Title: Dctn2 – Dynactin subunit 2 in Mus musculus (entries 1 to 255 of 510)

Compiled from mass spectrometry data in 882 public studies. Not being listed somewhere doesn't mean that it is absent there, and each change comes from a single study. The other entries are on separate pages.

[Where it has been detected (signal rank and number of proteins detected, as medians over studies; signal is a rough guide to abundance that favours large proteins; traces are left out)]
- peripheral nerve — rank 180 of 2900 (1 study)
- round spermatids — rank 280 of 6100 (2 studies, 240 to 320)
- hippocampal neurons — rank 310 of 7300 (2 studies, 200 to 410)
- mast cells — rank 310 of 6600 (1 study)
- renal proximal tubule cells — rank 180 of 2000 (1 study)
- cortical neurons (Mus musculus with West Nile virus) — rank 290 of 4800 (1 study)
- embryonic cerebral cortex — rank 350 of 6200 (2 studies, 270 to 420)
- astrocytes — rank 370 of 6800 (2 studies, 260 to 480)
- liver sinusoidal endothelial cells — rank 410 of 6500 (1 study)
- primary neurons — rank 360 of 5000 (2 studies, 320 to 400)
- neural retina — rank 400 of 6200 (2 studies, 360 to 440)
- bEnd.3 cells — rank 380 of 5300 (2 studies, 300 to 450)
- calvarial osteoblasts — rank 360 of 4800 (1 study)
- prefrontal cortex — rank 390 of 5600 (4 studies, 320 to 410)
- corpus callosum — rank 380 of 5100 (2 studies, 320 to 430)
- mixed forebrain culture — rank 310 of 3300 (1 study)
- frontal cortex — rank 350 of 4200 (3 studies, 220 to 430)
- spinal cord neural stem cells — rank 390 of 5400 (1 study)
- forebrain — rank 370 of 4700 (2 studies, 240 to 490)
- skin fibroblasts — rank 390 of 5400 (1 study)
- dentate gyrus — rank 340 of 3800 (2 studies, 270 to 410)
- cortical neurons — rank 400 of 4900 (9 studies, middle half 290 to 480)
- brain — rank 390 of 4400 (46 studies, middle half 330 to 600)
- cortico-hippocampal neurons — rank 370 of 3800 (1 study)
- olfactory bulb — rank 360 of 3600 (3 studies, 150 to 390)
- Renca cells — rank 180 of 920 (1 study)
- cerebral cortex — rank 400 of 4400 (16 studies, middle half 300 to 530)
- cardiac endothelial cells — rank 280 of 2100 (1 study)
- thalamus — rank 440 of 5200 (2 studies, 340 to 530)
- spinal cord — rank 350 of 3300 (6 studies, 180 to 1100)
- macrophages — rank 470 of 5500 (2 studies, 420 to 520)
- liver endothelial cells — rank 400 of 4100 (1 study)
- sciatic nerve — rank 470 of 5500 (6 studies, 180 to 710)
- ventral tegmental area — rank 370 of 3200 (1 study)
- striatum — rank 450 of 4700 (11 studies, middle half 390 to 530)
- cortical astrocytes — rank 410 of 3900 (2 studies, 300 to 510)
- hypothalamus — rank 420 of 3900 (9 studies, middle half 380 to 520)
- neuroblastoma tumor — rank 600 of 8200 (2 studies, 540 to 670)
- cultured microglia — rank 560 of 7000 (1 study)
- intestine — rank 530 of 6000 (4 studies, 260 to 1800)
- Hoxb8-derived macrophages — rank 490 of 5100 (2 studies, 490 to 500)
- hippocampus — rank 440 of 4100 (49 studies, middle half 360 to 550)
- NSC-34 cells — rank 550 of 6300 (1 study)
- cortical cultures — rank 360 of 2700 (2 studies, 230 to 480)
- retina — rank 390 of 3100 (15 studies, middle half 310 to 560)
- iKras PDAC cells — rank 500 of 5100 (1 study)
- dorsal root ganglion macrophages — rank 300 of 1900 (1 study)
- hippocampal CA pyramidal cell layer — rank 450 of 3800 (1 study)
- kidney glomerulus — rank 700 of 8800 (1 study)
- neocortex — rank 540 of 5100 (1 study)
- BMA3.1A7 cells — rank 560 of 5500 (1 study)
- cortical cultures (Mus musculus with Human alphaherpesvirus 1) — rank 490 of 4100 (1 study)
- mini-oocytes — rank 600 of 6000 (1 study)
- cochlea — rank 280 of 1300 (1 study)
- cultured hippocampal neurons — rank 520 of 4400 (1 study)
- glomerulus — rank 510 of 4200 (5 studies, 360 to 1500)
- pericytes — rank 560 of 5000 (1 study)
- suprachiasmatic nucleus — rank 300 of 1500 (1 study)
- femur — rank 480 of 3700 (2 studies, 460 to 500)
- lens fiber cells — rank 380 of 2300 (1 study)
- pelvis — rank 620 of 6100 (1 study)
- forearm bone — rank 640 of 6400 (1 study)
- lung — rank 570 of 5000 (21 studies, middle half 470 to 710)
- somatosensory cortex — rank 130 of 250 (1 study)
- alveolar type 2 cells — rank 500 of 3700 (1 study)
- pancreatic beta cells — rank 420 of 2700 (2 studies, 250 to 600)
- blood basophils — rank 500 of 3700 (1 study)
- dorsal root ganglion — rank 730 of 7900 (3 studies, 310 to 740)
- muscle — rank 500 of 3500 (2 studies, 470 to 520)
- left atrium — rank 620 of 5500 (1 study)
- cerebellum — rank 500 of 3500 (12 studies, middle half 400 to 590)
- NCU10K cells — rank 500 of 3600 (1 study)
- dentate gyrus granule cell layer — rank 520 of 3700 (1 study)
- motor cortex — rank 380 of 2100 (1 study)
- peritoneal macrophages — rank 700 of 6800 (1 study)
- C2C12 cells — rank 660 of 6100 (2 studies, 560 to 760)
- Neuro-2a cells — rank 630 of 5200 (4 studies, 440 to 860)
- epididymal white adipose tissue — rank 610 of 4800 (5 studies, 350 to 670)
- muscle-tendon junction — rank 510 of 3400 (1 study)
- forebrain excitatory neurons — rank 600 of 4700 (1 study)
- lung fibroblasts — rank 740 of 7100 (1 study)
- sublingual gland — rank 550 of 3900 (1 study)
- C2C12 myoblasts — rank 370 of 1700 (1 study)
- right atrium — rank 670 of 5500 (1 study)
- small mesenteric artery — rank 300 of 1100 (1 study)
- ventral mesencephalon — rank 350 of 1500 (1 study)
- glomeruli — rank 900 of 9700 (1 study)
- left ventricle — rank 620 of 4700 (6 studies, 580 to 1200)
- LM3 cells — rank 690 of 5800 (1 study)
- gonadal white adipocytes — rank 800 of 7600 (1 study)
- KPK cells — rank 560 of 3700 (1 study)
- spermatocytes — rank 770 of 7000 (1 study)
- lung neutrophils — rank 580 of 4000 (2 studies, 430 to 730)
- neural progenitor cells — rank 450 of 2400 (3 studies, 360 to 960)
- mIMCD-3 cells — rank 670 of 5100 (2 studies, 620 to 720)
- lens — rank 520 of 3100 (2 studies, 480 to 560)
- large intestine — rank 800 of 7300 (1 study)
- subcutaneous white adipose tissue — rank 740 of 6100 (3 studies, 670 to 750)
- NIH-3T3 cells — rank 640 of 4600 (8 studies, middle half 520 to 980)
- cortex — rank 560 of 3400 (4 studies, 370 to 670)
- colon epithelium (Mus musculus with Citrobacter rodentium) — rank 770 of 6300 (1 study)
- lung tumor — rank 680 of 5000 (2 studies, 510 to 850)
- medial forebrain bundle — rank 370 of 1500 (1 study)
- jejunum — rank 580 of 3600 (3 studies, 580 to 670)
- right ventricle — rank 670 of 4800 (4 studies, 630 to 1100)
- cortical thymic epithelial cells — rank 530 of 2900 (1 study)
- brain endothelial cells — rank 540 of 3100 (7 studies, 230 to 1100)
- embryo head — rank 840 of 7400 (1 study)
- glomerular endothelial cells — rank 620 of 4000 (1 study)
- TtT/GF cells — rank 440 of 2000 (1 study)
- stomach — rank 860 of 7700 (3 studies, 730 to 990)
- reprogrammed hepatocytes — rank 610 of 3800 (1 study)
- AML12 cells — rank 640 of 4100 (3 studies, 600 to 890)
- middle cerebral artery — rank 330 of 1100 (1 study)
- Purkinje cells — rank 520 of 2600 (1 study)
- muscle stem cells — rank 780 of 5900 (2 studies, 750 to 800)
- distal colon — rank 790 of 6000 (1 study)
- pancreatic islets — rank 770 of 5700 (6 studies, 350 to 1100)
- B16-F10 cells — rank 880 of 7400 (1 study)
- gonadal adipose tissue — rank 820 of 6400 (1 study)
- diaphragm — rank 800 of 6100 (1 study)
- immortalized bone marrow-derived macrophages — rank 680 of 4400 (5 studies, 610 to 1900)
- pancreatic cancer cells — rank 870 of 7100 (1 study)
- submandibular gland — rank 640 of 3900 (1 study)
- nucleus accumbens — rank 430 of 1700 (4 studies, 280 to 540)
- small intestine epithelium — rank 670 of 4200 (2 studies, 570 to 780)
- embryonic fibroblasts — rank 720 of 4800 (26 studies, middle half 560 to 890)
- activated splenocytes — rank 740 of 5000 (1 study)
- natural killer cells — rank 700 of 4600 (2 studies, 600 to 800)
- 1-cell embryo — rank 520 of 2500 (1 study)
- spleen T cells — rank 600 of 3300 (1 study)
- fibroblasts — rank 840 of 6400 (2 studies, 720 to 960)
- thymus — rank 930 of 7800 (3 studies, 900 to 1000)
- cortical projection neurons — rank 400 of 1400 (1 study)
- paw skin — rank 890 of 6900 (2 studies, 780 to 1000)
- brainstem — rank 760 of 5000 (2 studies, 410 to 1100)
- midbrain — rank 770 of 5100 (1 study)
- small cell lung cancer cells — rank 820 of 5700 (1 study)
- MutuDC cells — rank 870 of 6400 (1 study)
- ML-1 cells — rank 910 of 7000 (1 study)
- mammary tumor cells — rank 580 of 2800 (2 studies, 450 to 700)
- caudate putamen — rank 420 of 1500 (1 study)
- proximal colon — rank 850 of 5900 (1 study)
- RAW264.7 cells — rank 780 of 4900 (5 studies, 270 to 1300)
- neural stem cells — rank 670 of 3600 (4 studies, 320 to 1200)
- testis — rank 810 of 5200 (9 studies, middle half 640 to 1000)
- CLU177 cells — rank 720 of 4100 (1 study)
- GT1-7 cells — rank 690 of 3700 (1 study)
- pancreatic epithelial cells — rank 830 of 5400 (1 study)
- oocytes and preimplantation embryos — rank 580 of 2600 (1 study)
- bone marrow neutrophils — rank 720 of 4000 (3 studies, 600 to 780)
- spinal cord macrophages — rank 1000 of 8400 (1 study)
- bone marrow-derived macrophages — rank 690 of 3600 (13 studies, middle half 580 to 880)
- head — rank 880 of 5800 (1 study)
- cytotoxic T cells — rank 930 of 6600 (5 studies, 640 to 1100)
- aorta — rank 610 of 2800 (6 studies, 490 to 880)
- tail tendon — rank 560 of 2300 (1 study)
- microglia — rank 900 of 6000 (9 studies, middle half 680 to 980)
- pluripotent stem cells — rank 980 of 7000 (1 study)
- heart — rank 690 of 3400 (35 studies, middle half 500 to 810)
- spleen — rank 930 of 6300 (12 studies, middle half 540 to 980)
- soleus muscle — rank 760 of 4200 (7 studies, 460 to 1200)
- ileum — rank 920 of 6100 (1 study)
- mesangial cells — rank 700 of 3500 (1 study)
- MPC3 cells — rank 600 of 2500 (1 study)
- skeletal muscle — rank 680 of 3200 (16 studies, middle half 540 to 830)
- colon — rank 690 of 3300 (12 studies, middle half 590 to 980)
- somites — rank 1000 of 7500 (1 study)
- rectus femoris muscle — rank 620 of 2700 (1 study)
- 2-cell embryo — rank 570 of 2200 (1 study)
- adipose tissue — rank 970 of 6500 (1 study)
- prostate — rank 670 of 3100 (2 studies, 620 to 720)
- activated B cells — rank 1100 of 7800 (2 studies, 1000 to 1100)
- anterior presomitic mesoderm — rank 1100 of 7500 (1 study)
- posterior presomitic mesoderm — rank 1100 of 7400 (1 study)
- 3T3-L1 adipocytes — rank 670 of 3000 (1 study)
- peritoneal mast cells — rank 850 of 4700 (1 study)
- cecum — rank 800 of 4200 (1 study)
- colonic mucus — rank 490 of 1500 (1 study)
- cone photoreceptors — rank 420 of 1100 (1 study)
- Th17 cells — rank 850 of 4600 (2 studies, 800 to 890)
- aortic root — rank 620 of 2400 (1 study)
- pre-B cells — rank 690 of 3000 (2 studies, 590 to 780)
- retinal progenitor cells — rank 870 of 4700 (1 study)
- preMegE bone marrow progenitors — rank 820 of 4200 (1 study)
- splenic red pulp macrophages — rank 1000 of 6400 (1 study)
- tendon — rank 690 of 3000 (2 studies, 640 to 750)
- hematopoietic stem cells — rank 910 of 5100 (2 studies, 400 to 1400)
- CD8+ T cells — rank 1000 of 6500 (15 studies, middle half 870 to 1100)
- ovary — rank 1100 of 6900 (2 studies, 980 to 1100)
- 4-cell embryo — rank 770 of 3600 (2 studies, 560 to 980)
- visceral adipose tissue — rank 1000 of 6300 (2 studies, 550 to 1500)
- bone marrow-derived macrophages (Mus musculus with Mycobacterium avium) — rank 600 of 2100 (1 study)
- full-grown oocytes — rank 730 of 3200 (2 studies, 430 to 1000)
- γδT17 cells — rank 1000 of 6100 (1 study)
- peritoneal exudate cells — rank 890 of 4700 (1 study)
- pancreas — rank 1100 of 7000 (3 studies, 850 to 1400)
- alveolar macrophages — rank 820 of 4000 (1 study)
- spleen B cells — rank 1000 of 5900 (2 studies, 920 to 1100)
- MII oocytes — rank 800 of 3800 (4 studies, 450 to 2600)
- medial prefrontal cortex — rank 640 of 2400 (1 study)
- pancreatic cancer organoids — rank 940 of 5100 (1 study)
- Hepa 1-6 cells — rank 1000 of 6100 (2 studies, 860 to 1200)
- intestinal epithelial cells — rank 1100 of 7300 (1 study)
- seminal vesicle — rank 310 of 560 (1 study)
- blood progenitor cells — rank 1200 of 8300 (1 study)
- Pfa1 cells — rank 860 of 4100 (1 study)
- podocytes — rank 1000 of 5500 (2 studies, 740 to 1300)
- lymph node fibroblastic reticular cells — rank 710 of 2800 (1 study)
- preCFU-E bone marrow progenitors — rank 900 of 4400 (1 study)
- bone marrow pro/pre-B cells — rank 870 of 4200 (1 study)
- cortical GFP-negative cells — rank 850 of 3900 (2 studies, 790 to 920)
- primary myoblasts — rank 970 of 5000 (2 studies, 700 to 1200)
- B16 cells — rank 1000 of 5600 (1 study)
- heart left ventricle — rank 730 of 2900 (7 studies, 490 to 2000)
- leukemia stem cells — rank 1100 of 6100 (2 studies, 860 to 1300)
- skin — rank 700 of 2600 (4 studies, 630 to 740)
- MEF cells — rank 980 of 5100 (1 study)
- kidney tubules — rank 1100 of 6100 (2 studies, 1000 to 1100)
- lung endothelial cells — rank 420 of 900 (1 study)
- hippocampal slice culture — rank 580 of 1800 (1 study)
- BV-2 cells — rank 1100 of 6000 (5 studies, 810 to 2000)
- type II pneumocytes — rank 560 of 1600 (1 study)
- intestinal organoids — rank 950 of 4600 (3 studies, 630 to 1200)
- C2C12 myotubes — rank 860 of 3700 (4 studies, 88 to 1200)
- intestinal smooth muscle — rank 440 of 960 (1 study)
- cornea (Mus musculus with Homo sapiens) — rank 410 of 830 (1 study)
- colon epithelial cells — rank 980 of 4700 (5 studies, 530 to 1000)
- muscle satellite cells — rank 740 of 2700 (1 study)
- cerebral microvessels — rank 680 of 2300 (1 study)
- bone marrow inflammatory monocytes — rank 1200 of 6700 (1 study)
- CT26 cells — rank 660 of 2100 (1 study)
- gastrocnemius muscle — rank 800 of 3100 (6 studies, 600 to 980)
- LLC cells — rank 1100 of 5500 (1 study)
- spermatogonia — rank 1100 of 5900 (2 studies, 810 to 1400)
- kidney — rank 1000 of 5100 (26 studies, middle half 880 to 1200)
- B cells — rank 1100 of 6000 (3 studies, 820 to 2000)
- 8-cell embryo — rank 920 of 3900 (2 studies, 640 to 1200)
- cardiac outflow tract — rank 1200 of 6200 (1 study)
- preosteoclasts — rank 1100 of 5600 (1 study)
- aortic arch — rank 650 of 1900 (2 studies, 260 to 1000)
- AML cells — rank 1100 of 5600 (1 study)
- Ba/F3 cells — rank 1000 of 4900 (3 studies, 780 to 1100)
- extensor digitorum longus muscle — rank 870 of 3400 (2 studies, 860 to 870)
- embryo — rank 1100 of 5400 (2 studies, 860 to 1300)
- bone marrow monocytes — rank 960 of 4100 (1 study)
- forepaw — rank 880 of 3500 (1 study)
- T cells — rank 1100 of 5100 (4 studies, 950 to 2000)
- hepatoma cells — rank 1400 of 8600 (1 study)
- liver-recruited macrophages — rank 1000 of 4600 (1 study)
- granulosa cells — rank 860 of 3200 (1 study)
- morula — rank 1000 of 4300 (2 studies, 790 to 1200)
- oocytes — rank 680 of 2000 (9 studies, middle half 510 to 850)
- back skin — rank 920 of 3600 (1 study)
- J774A.1 cells — rank 1200 of 5900 (1 study)